Homo sapiens IL1F10 – Interleukin-1 family member 10

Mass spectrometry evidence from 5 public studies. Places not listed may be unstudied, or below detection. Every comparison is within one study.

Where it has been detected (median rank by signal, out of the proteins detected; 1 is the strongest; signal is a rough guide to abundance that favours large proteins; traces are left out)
hair shaft	#270 of 440 (1 study)
organotypic epidermis	#1500 of 6700 (1 study)
epidermis of skin equivalent	#2100 of 3700 (1 study)
skin	#2000 of 3400 (1 study)
skin organoid epidermis	#3200 of 7100 (1 study)